Phosphoglucomutase 1 (PGM1) in Macaca mulatta [F7G9Y1]

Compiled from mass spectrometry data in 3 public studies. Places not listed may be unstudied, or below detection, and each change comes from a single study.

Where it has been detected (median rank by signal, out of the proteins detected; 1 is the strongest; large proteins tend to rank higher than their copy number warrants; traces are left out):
• skeletal muscle | rank 60 of 2000 (1 study)
• liver | rank 130 of 4900 (1 study)
• pituitary gland | rank 260 of 7200 (1 study)
• aortic arch | rank 240 of 4800 (1 study)
• skin of back | rank 310 of 5300 (1 study)
• facial skin | rank 270 of 3400 (1 study)
• hypothalamus | rank 400 of 6100 (1 study)
• carotid artery | rank 350 of 4500 (1 study)
• seminal plasma | rank 230 of 1600 (1 study)
• adrenal gland | rank 510 of 7100 (1 study)
• ovary | rank 420 of 4400 (1 study)
• uterus | rank 440 of 4800 (1 study)
• heart | rank 370 of 3300 (1 study)
• pancreas | rank 470 of 5300 (1 study)
• femoral artery | rank 390 of 3500 (1 study)
• stomach | rank 550 of 6600 (1 study)
• frontal pole | rank 600 of 6000 (1 study)
• thyroid gland | rank 550 of 5000 (1 study)
• hippocampus | rank 600 of 5800 (1 study)
• ileocecum | rank 580 of 5300 (1 study)
• duodenum | rank 620 of 5900 (1 study)
• fallopian tube | rank 660 of 6400 (1 study)
• supramarginal gyrus | rank 690 of 6200 (1 study)
• superior temporal gyrus | rank 690 of 6000 (1 study)
• cecum | rank 740 of 6500 (1 study)
• lung | rank 780 of 6200 (1 study)
• spleen | rank 850 of 6400 (1 study)
• primary visual cortex | rank 390 of 1200 (1 study)
• femoral vein | rank 660 of 3300 (1 study)
• kidney | rank 920 of 5900 (1 study)
• thymus | rank 1000 of 6800 (1 study)
• entorhinal cortex | rank 460 of 1300 (1 study)
• dorsolateral prefrontal cortex | rank 570 of 1100 (1 study)